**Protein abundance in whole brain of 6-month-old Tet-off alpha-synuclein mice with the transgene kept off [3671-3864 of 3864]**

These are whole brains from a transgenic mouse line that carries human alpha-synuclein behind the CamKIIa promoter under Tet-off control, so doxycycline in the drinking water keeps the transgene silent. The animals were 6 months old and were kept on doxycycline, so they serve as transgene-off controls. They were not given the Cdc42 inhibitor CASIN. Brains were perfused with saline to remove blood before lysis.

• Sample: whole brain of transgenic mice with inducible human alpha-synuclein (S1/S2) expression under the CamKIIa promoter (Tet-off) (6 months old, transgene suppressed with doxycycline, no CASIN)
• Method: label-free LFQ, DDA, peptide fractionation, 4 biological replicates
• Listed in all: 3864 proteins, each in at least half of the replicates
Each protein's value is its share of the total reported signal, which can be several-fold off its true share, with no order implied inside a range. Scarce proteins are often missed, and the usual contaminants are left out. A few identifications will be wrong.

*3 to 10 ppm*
symbol	protein_name
Acbd7	Acyl-CoA-binding domain-containing protein 7
Acin1	Apoptotic chromatin condensation inducer in the nucleus
Acsm4	Acyl-coenzyme A synthetase ACSM4, mitochondrial
Adgrl1	Adhesion G protein-coupled receptor L1
Arhgef17	Rho guanine nucleotide exchange factor 17
Atg13	Autophagy-related protein 13
C2cd5	C2 domain-containing protein 5
Camlg	Guided entry of tail-anchored proteins factor CAMLG
Cbfb	Core-binding factor subunit beta
Ccdc186	Coiled-coil domain-containing protein 186
Ccdc25	Coiled-coil domain-containing protein 25
Ccdc85a	Coiled-coil domain-containing protein 85A
Cdc73	Parafibromin
Cdk17	Cyclin-dependent kinase 17
Chp1	Calcineurin B homologous protein 1
Cmc1	COX assembly mitochondrial protein homolog
Cntnap2	Contactin-associated protein-like 2
Coq5	2-methoxy-6-polyprenyl-1,4-benzoquinol methylase, mitochondrial
Cyb5r4	Cytochrome b5 reductase 4
Dars2	Aspartate--tRNA ligase, mitochondrial
Dbr1	Lariat debranching enzyme
Dcun1d5	DCN1-like protein 5
Dnaaf5	Dynein axonemal assembly factor 5
Dock5	Dedicator of cytokinesis protein 5
Dph5	Diphthine methyl ester synthase
Dym	Dymeclin
Eif2ak4	eIF-2-alpha kinase GCN2
Emd	Emerin
Erap1	Endoplasmic reticulum aminopeptidase 1
Fen1	Flap endonuclease 1
Fhip2b	FHF complex subunit HOOK-interacting protein 2B
Gabpa	GA-binding protein alpha chain
Gns	N-acetylglucosamine-6-sulfatase
Golga1	Golgin subfamily A member 1
Gprasp1	G-protein coupled receptor-associated sorting protein 1
Grb10	Growth factor receptor-bound protein 10
Gstm6	Glutathione S-transferase Mu 6
Gtf2f2	General transcription factor IIF subunit 2
Hars2	Histidine--tRNA ligase, mitochondrial
Hmga1	High mobility group protein HMG-I/HMG-Y
Inpp5e	Phosphatidylinositol polyphosphate 5-phosphatase type IV
Itfg2	KICSTOR complex protein ITFG2
Jakmip1	Janus kinase and microtubule-interacting protein 1
Kpna2	Importin subunit alpha-1
Kras	GTPase KRas
Lrrc14	Leucine-rich repeat-containing protein 14
Mpdz	Multiple PDZ domain protein
Mrps27	Small ribosomal subunit protein mS27
Msh6	DNA mismatch repair protein Msh6
Myo1c	Unconventional myosin-Ic
Nacad	NAC-alpha domain-containing protein 1
Nav1	Neuron navigator 1
Nckap1l	Nck-associated protein 1-like
Nelfcd	Negative elongation factor D
Nell2	Protein kinase C-binding protein NELL2
Nup155	Nuclear pore complex protein Nup155
Pdcd4	Programmed cell death protein 4
Polr3b	DNA-directed RNA polymerase III subunit RPC2
Ppil2	RING-type E3 ubiquitin-protein ligase PPIL2
Pter	N-acetyltaurine hydrolase
Q922M7	Ashwin
Ralgps1	Ras-specific guanine nucleotide-releasing factor RalGPS1
Ranbp10	Ran-binding protein 10
Rbbp5	Retinoblastoma-binding protein 5
Rgs3	Regulator of G-protein signaling 3
Rictor	Rapamycin-insensitive companion of mTOR
Rpn1	Dolichyl-diphosphooligosaccharide--protein glycosyltransferase subunit 1
Rprd2	Regulation of nuclear pre-mRNA domain-containing protein 2
Rrp12	RRP12-like protein
Rwdd2a	RWD domain-containing protein 2A
Sec14l1	SEC14-like protein 1
Skt	Sickle tail protein
Spata2	Spermatogenesis-associated protein 2
Srsf5	Serine/arginine-rich splicing factor 5
Tacc2	Transforming acidic coiled-coil-containing protein 2
Tars2	Threonine--tRNA ligase, mitochondrial
Tmem132a	Transmembrane protein 132A
Ube2e3	Ubiquitin-conjugating enzyme E2 E3
Wrnip1	ATPase WRNIP1
Xrn1	5'-3' exoribonuclease 1
Zc3hc1	Zinc finger C3HC-type protein 1

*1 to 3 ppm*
gene	description
Abhd5	1-acylglycerol-3-phosphate O-acyltransferase ABHD5
Anxa4	Annexin A4
Arhgap39	Rho GTPase-activating protein 39
Arnt2	Aryl hydrocarbon receptor nuclear translocator 2
Ascc2	Activating signal cointegrator 1 complex subunit 2
Atpaf2	ATP synthase mitochondrial F1 complex assembly factor 2
Azi2	5-azacytidine-induced protein 2
Banf1	Barrier-to-autointegration factor
Cabp1	Calcium-binding protein 1
Cacna2d2	Voltage-dependent calcium channel subunit alpha-2/delta-2
Cdk11b	Cyclin-dependent kinase 11B
Clpb	Mitochondrial disaggregase
Cnst	Consortin
Cntfr	Ciliary neurotrophic factor receptor subunit alpha
Cog1	Conserved oligomeric Golgi complex subunit 1
Cog3	Conserved oligomeric Golgi complex subunit 3
Coprs	Coordinator of PRMT5 and differentiation stimulator
Crybb1	Beta-crystallin B1
Ctcf	Transcriptional repressor CTCF
Cwf19l1	CWF19-like protein 1
Dcp1a	mRNA-decapping enzyme 1A
Ddx21	Nucleolar RNA helicase 2
Dennd1a	DENN domain-containing protein 1A
Dhtkd1	2-oxoadipate dehydrogenase complex component E1
Dock2	Dedicator of cytokinesis protein 2
Elp5	Elongator complex protein 5
Erlin2	Erlin-2
Fadd	FAS-associated death domain protein
Fchsd2	F-BAR and double SH3 domains protein 2
Fgfr1op2	FGFR1 oncogene partner 2 homolog
Gab2	GRB2-associated-binding protein 2
Gatb	Glutamyl-tRNA(Gln) amidotransferase subunit B, mitochondrial
Gc	Vitamin D-binding protein
Gigyf1	GRB10-interacting GYF protein 1
Gna13	Guanine nucleotide-binding protein subunit alpha-13
Gnl3l	Guanine nucleotide-binding protein-like 3-like protein
Gpalpp1	GPALPP motifs-containing protein 1
Gria2	Glutamate receptor 2
Herc2	E3 ubiquitin-protein ligase HERC2
Hook1	Protein Hook homolog 1
Idnk	Probable gluconokinase
Kank2	KN motif and ankyrin repeat domain-containing protein 2
Kics2	KICSTOR subunit 2
Lmcd1	LIM and cysteine-rich domains protein 1
Lrrfip2	Leucine-rich repeat flightless-interacting protein 2
Lysmd1	LysM and putative peptidoglycan-binding domain-containing protein 1
Map2k3	Dual specificity mitogen-activated protein kinase kinase 3
Map3k10	Mitogen-activated protein kinase kinase kinase 10
Mavs	Mitochondrial antiviral-signaling protein
Mblac2	Acyl-coenzyme A thioesterase MBLAC2
Mib1	E3 ubiquitin-protein ligase MIB1
Mrps2	Small ribosomal subunit protein uS2m
Mrps25	Small ribosomal subunit protein mS25
Mrps9	Small ribosomal subunit protein uS9m
Myo9a	Unconventional myosin-IXa
Mzt2	Mitotic-spindle organizing protein 2
Nelfa	Negative elongation factor A
Nme7	Nucleoside diphosphate kinase homolog 7
Numa1	Nuclear mitotic apparatus protein 1
Nup133	Nuclear pore complex protein Nup133
Nup85	Nuclear pore complex protein Nup85
Osbpl3	Oxysterol-binding protein-related protein 3
Pals1	Protein PALS1
Pds5a	Sister chromatid cohesion protein PDS5 homolog A
Pi4k2a	Phosphatidylinositol 4-kinase type 2-alpha
Pla2g6	85/88 kDa calcium-independent phospholipase A2
Plxna4	Plexin-A4
Pnpla6	Patatin-like phospholipase domain-containing protein 6
Psd2	PH and SEC7 domain-containing protein 2
Ptpra	Receptor-type tyrosine-protein phosphatase alpha
Ptrh2	Peptidyl-tRNA hydrolase 2, mitochondrial
Q8C5K5	Uncharacterized protein CXorf38 homolog
Rab22a	Ras-related protein Rab-22A
Raver1	Ribonucleoprotein PTB-binding 1
Rimkla	N-acetylaspartylglutamate synthase A
Rint1	RAD50-interacting protein 1
Rpe	Ribulose-phosphate 3-epimerase
Rpgr	X-linked retinitis pigmentosa GTPase regulator
Rpp25	Ribonuclease P protein subunit p25
Rras	Ras-related protein R-Ras
Scgn	Secretagogin
Sdf4	45 kDa calcium-binding protein
Selenof	Selenoprotein F
Setd1a	Histone-lysine N-methyltransferase SETD1A
Shank3	SH3 and multiple ankyrin repeat domains protein 3
Slc4a10	Sodium-driven chloride bicarbonate exchanger
Specc1l	Cytospin-A
Spg11	Spatacsin
Stk3	Serine/threonine-protein kinase 3
Stum	Protein stum homolog
Stx17	Syntaxin-17
Tbl1x	F-box-like/WD repeat-containing protein TBL1X
Tmx3	Protein disulfide-isomerase TMX3
Trim25	E3 ubiquitin/ISG15 ligase TRIM25
Trpc4ap	Short transient receptor potential channel 4-associated protein
Ttc5	Tetratricopeptide repeat protein 5
Ugdh	UDP-glucose 6-dehydrogenase
Usp54	Ubiquitin carboxyl-terminal hydrolase 54
Vamp4	Vesicle-associated membrane protein 4
Vamp7	Vesicle-associated membrane protein 7
Vav2	Guanine nucleotide exchange factor VAV2
Ybx3	Y-box-binding protein 3
Ythdc2	3'-5' RNA helicase YTHDC2
Ythdf1	YTH domain-containing family protein 1
Zfyve19	Abscission/NoCut checkpoint regulator
Znf385a	Zinc finger protein 385A

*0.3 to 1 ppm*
symbol	name
Apaf1	Apoptotic protease-activating factor 1
C4b	Complement C4-B
Ighm	Immunoglobulin heavy constant mu
Mybbp1a	Myb-binding protein 1A

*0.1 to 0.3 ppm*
id	description
P01843	Ig lambda-1 chain C region
Spin1	Spindlin-1

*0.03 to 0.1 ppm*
gene	name
Gh1	Somatotropin